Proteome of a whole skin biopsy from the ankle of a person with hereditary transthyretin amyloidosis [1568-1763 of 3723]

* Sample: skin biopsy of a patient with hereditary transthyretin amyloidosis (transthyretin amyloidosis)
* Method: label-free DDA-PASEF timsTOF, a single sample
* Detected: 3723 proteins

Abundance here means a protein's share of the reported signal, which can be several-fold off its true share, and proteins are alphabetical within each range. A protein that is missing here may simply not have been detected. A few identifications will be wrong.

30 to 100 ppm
* Palmitoyl-protein thioesterase ABHD10, mitochondrial (ABHD10)
* Prostatic acid phosphatase (ACP3)
* Proteasomal ubiquitin receptor ADRM1 (ADRM1)
* Acylglycerol kinase, mitochondrial (AGK)
* Alkyldihydroxyacetonephosphate synthase, peroxisomal (AGPS)
* S-adenosylhomocysteine hydrolase-like protein 1 (AHCYL1)
* Activator of 90 kDa heat shock protein ATPase homolog 1 (AHSA1)
* Aldehyde dehydrogenase family 16 member A1 (ALDH16A1)
* Angiogenin (ANG)
* Ankyrin-1 (ANK1)
* Acidic leucine-rich nuclear phosphoprotein 32 family member B (ANP32B)
* Apoptosis inhibitor 5 (API5)
* DCC-interacting protein 13-beta (APPL2)
* Probable bifunctional dTTP/UTP pyrophosphatase/methyltransferase protein (ASMTL)
* V-type proton ATPase subunit G 1 (ATP6V1G1)
* V-type proton ATPase subunit H (ATP6V1H)
* BPTF-associated chromatin complex component 1 (BACC1)
* B-cell receptor-associated protein 31 (BCAP31)
* Dehydrogenase/reductase SDR family member 6 (BDH2)
* Myc box-dependent-interacting protein 1 (BIN1)
* Complement C1q subcomponent subunit A (C1QA)
* Calretinin (CALB2)
* Caveolin-2 (CAV2)
* CD276 antigen (CD276)
* CD2-associated protein (CD2AP)
* CD5 antigen-like (CD5L)
* HLA class II histocompatibility antigen gamma chain (CD74)
* Cell division cycle 5-like protein (CDC5L)
* Chromodomain-helicase-DNA-binding protein 4 (CHD4)
* Clathrin interactor 1 (CLINT1)
* Calponin-3 (CNN3)
* CCR4-NOT transcription complex subunit 1 (CNOT1)
* Bifunctional coenzyme A synthase (COASY)
* COP9 signalosome complex subunit 3 (COPS3)
* COP9 signalosome complex subunit 6 (COPS6)
* COP9 signalosome complex subunit 8 (COPS8)
* Cytochrome c oxidase subunit 4 isoform 1, mitochondrial (COX4I1)
* Cytochrome c oxidase subunit 5B, mitochondrial (COX5B)
* Carboxypeptidase M (CPM)
* Carboxypeptidase Q (CPQ)
* Probable serine carboxypeptidase CPVL (CPVL)
* Cellular retinoic acid-binding protein 1 (CRABP1)
* Protein CREG1 (CREG1)
* Stromal cell-derived factor 1 (CXCL12)
* Cytochrome c1, heme protein, mitochondrial (CYC1)
* L-xylulose reductase (DCXR)
* ATP-dependent RNA helicase DDX42 (DDX42)
* Neutrophil defensin 1 (DEFA1)
* Density-regulated protein (DENR)
* Dihydropyrimidine dehydrogenase [NADP(+)] (DPYD)
* Developmentally-regulated GTP-binding protein 1 (DRG1)
* Deoxyuridine 5'-triphosphate nucleotidohydrolase, mitochondrial (DUT)
* Dynein light chain Tctex-type 1 (DYNLT1)
* Enoyl-CoA delta isomerase 1, mitochondrial (ECI1)
* Enoyl-CoA delta isomerase 2 (ECI2)
* Proteasome adapter and scaffold protein ECM29 (ECPAS)
* Eukaryotic initiation factor 4A-III (EIF4A3)
* ELAV-like protein 1 (ELAVL1)
* Gamma-enolase (ENO2)
* Enolase-phosphatase E1 (ENOPH1)
* Exocyst complex component 4 (EXOC4)
* Exocyst complex component 6B (EXOC6B)
* Junctional adhesion molecule A (F11R)
* Protein NOXP20 (FAM114A1)
* Protein FAM98C (FAM98C)
* NADPH:adrenodoxin oxidoreductase, mitochondrial (FDXR)
* FYVE, RhoGEF and PH domain-containing protein 6 (FGD6)
* Flotillin-1 (FLOT1)
* Protein farnesyltransferase/geranylgeranyltransferase type-1 subunit alpha (FNTA)
* Far upstream element-binding protein 1 (FUBP1)
* FYVE and coiled-coil domain-containing protein 1 (FYCO1)
* Guanylate-binding protein 1 (GBP1)
* Golgin subfamily A member 3 (GOLGA3)
* Glypican-1 (GPC1)
* Phospholipid hydroperoxide glutathione peroxidase GPX4 (GPX4)
* Glutathione transferase zeta 1 (Maleylacetoacetate isomerase), isoform CRA_c (GSTZ1)
* Histone H1.10 (H1-10)
* Very-long-chain (3R)-3-hydroxyacyl-CoA dehydratase 3 (HACD3)
* Hydroxyacylglutathione hydrolase, mitochondrial (HAGH)
* Histone deacetylase 2 (HDAC2)
* 3-hydroxyisobutyryl-CoA hydrolase, mitochondrial (HIBCH)
* Immunoglobulin heavy variable 3-74 (IGHV3-74)
* Importin-9 (IPO9)
* Ras GTPase-activating-like protein IQGAP2 (IQGAP2)
* Integrin alpha-5 (ITGA5)
* Integrin alpha-7 (ITGA7)
* Kinesin light chain 3 (KLC3)
* Importin subunit alpha-4 (KPNA3)
* Laminin subunit gamma-2 (LAMC2)
* Ragulator complex protein LAMTOR2 (LAMTOR2)
* LEM domain-containing protein 2 (LEMD2)
* Galectin-3-binding protein (LGALS3BP)
* Phospholysine phosphohistidine inorganic pyrophosphate phosphatase (LHPP)
* U6 snRNA-associated Sm-like protein LSm2 (LSM2)
* U6 snRNA-associated Sm-like protein LSm4 (LSM4)
* Putative RNA-binding protein Luc7-like 2 (LUC7L2)
* Lymphocyte antigen 6 complex locus protein G6c (LY6G6C)
* Mesencephalic astrocyte-derived neurotrophic factor (MANF)
* Microtubule-associated protein 1A (MAP1A)
* Mitogen-activated protein kinase 14 (MAPK14)
* Protein MEMO1 (MEMO1)
* Microfibrillar-associated protein 2 (MFAP2)
* Mannosyl-oligosaccharide glucosidase (MOGS)
* Helicase MOV-10 (MOV10)
* Mannose-6-phosphate isomerase (MPI)
* Diphosphomevalonate decarboxylase (MVD)
* Unconventional myosin-VI (MYO6)
* Protein NDRG2 (NDRG2)
* NADH dehydrogenase [ubiquinone] 1 beta subcomplex subunit 9 (NDUFB9)
* NADH dehydrogenase [ubiquinone] iron-sulfur protein 3, mitochondrial (NDUFS3)
* Nebulette (NEBL)
* NHL repeat-containing protein 2 (NHLRC2)
* NIF3-like protein 1 (NIF3L1)
* Nuclear protein localization protein 4 homolog (NPLOC4)
* NAD(P)H dehydrogenase [quinone] 1 (NQO1)
* RNA cytosine C(5)-methyltransferase NSUN2 (NSUN2)
* Nucleobindin-2 (NUCB2)
* Nuclear migration protein nudC (NUDC)
* Bis(5'-nucleosyl)-tetraphosphatase [asymmetrical] (NUDT2)
* Nuclear pore glycoprotein p62 (NUP62)
* Nuclear pore complex protein Nup93 (NUP93)
* Optineurin (OPTN)
* PALM2-AKAP2 fusion protein (PALM2AKAP2)
* Palmdelphin (PALMD)
* Bifunctional 3'-phosphoadenosine 5'-phosphosulfate synthase 1 (PAPSS1)
* Propionyl-CoA carboxylase beta chain, mitochondrial (PCCB)
* Phosphoenolpyruvate carboxykinase [GTP], mitochondrial (PCK2)
* Programmed cell death protein 5 (PDCD5)
* Platelet-derived growth factor receptor-like protein (PDGFRL)
* Sister chromatid cohesion protein PDS5 homolog B (PDS5B)
* Prefoldin subunit 5 (PFDN5)
* Peptidase inhibitor 16 (PI16)
* 1-phosphatidylinositol 4,5-bisphosphate phosphodiesterase beta-3 (PLCB3)
* 5'-3' exonuclease PLD3 (PLD3)
* Proteolipid protein 2 (PLP2)
* Phospholipid phosphatase 3 (PLPP3)
* Serum paraoxonase/arylesterase 2 (PON2)
* NADPH--cytochrome P450 reductase (POR)
* Peptidyl-prolyl cis-trans isomerase-like 3 (PPIL3)
* Protein phosphatase 1 regulatory subunit 12A (PPP1R12A)
* Lysosomal Pro-X carboxypeptidase (PRCP)
* Endothelial protein C receptor (PROCR)
* 26S proteasome non-ATPase regulatory subunit 10 (PSMD10)
* 26S proteasome non-ATPase regulatory subunit 9 (PSMD9)
* Prostacyclin synthase (PTGIS)
* Dihydropteridine reductase (QDPR)
* Sulfhydryl oxidase 1 (QSOX1)
* Ras-related protein Rab-1A (RAB1A)
* Double-strand-break repair protein rad21 homolog (RAD21)
* mRNA export factor RAE1 (RAE1)
* All-trans-retinol 13,14-reductase (RETSAT)
* Replication protein A 14 kDa subunit (RPA3)
* Large ribosomal subunit protein eL20 (RPL18A)
* Large ribosomal subunit protein uL15 (RPL27A)
* Large ribosomal subunit protein eL28 (RPL28)
* Large ribosomal subunit protein eL34 (RPL34)
* Large ribosomal subunit protein eL38 (RPL38)
* Ribosomal protein S6 kinase alpha-3 (RPS6KA3)
* Sorting and assembly machinery component 50 homolog (SAMM50)
* Ribosome maturation protein SBDS (SBDS)
* Protein scribble homolog (SCRIB)
* Septin-5 (SEPTIN5)
* Secreted frizzled-related protein 2 (SFRP2)
* Endophilin-B1 (SH3GLB1)
* Endophilin-B2 (SH3GLB2)
* Shootin-1 (SHTN1)
* Superkiller complex protein 3 (SKIC3)
* Superkiller complex protein 8 (SKIC8)
* S-phase kinase-associated protein 1 (SKP1)
* Electrogenic aspartate/glutamate antiporter SLC25A13, mitochondrial (SLC25A13)
* Secreted Ly-6/uPAR-related protein 1 (SLURP1)
* WD40 repeat-containing protein SMU1 (SMU1)
* U2 small nuclear ribonucleoprotein A' (SNRPA1)
* Beta-2-syntrophin (SNTB2)
* Sorbitol dehydrogenase (SORD)
* Signal recognition particle 14 kDa protein (SRP14)
* Signal recognition particle subunit SRP72 (SRP72)
* Soluble scavenger receptor cysteine-rich domain-containing protein SSC5D (SSC5D)
* Translocon-associated protein subunit delta (SSR4)
* Steryl-sulfatase (STS)
* E3 ubiquitin-protein ligase CHIP (STUB1)
* Succinate--CoA ligase [ADP-forming] subunit beta, mitochondrial (SUCLA2)
* Protein SGT1 homolog (SUGT1)
* Sulfotransferase 2B1 (SULT2B1)
* FACT complex subunit SPT16 (SUPT16H)
* Surfeit locus protein 4 (SURF4)
* Mitochondrial import inner membrane translocase subunit TIM44 (TIMM44)
* Metalloproteinase inhibitor 3 (TIMP3)
* Tight junction protein 2 (TJP2)
* TOM1-like protein 2 (TOM1L2)
* DNA topoisomerase 2-beta (TOP2B)
* Thyroid receptor-interacting protein 6 (TRIP6)
* Ubiquitin-conjugating enzyme E2 K (UBE2K)
* Ubiquitin carboxyl-terminal hydrolase 9X (USP9X)
* Vesicle-associated membrane protein 2 (VAMP2)
* Visinin-like protein 1 (VSNL1)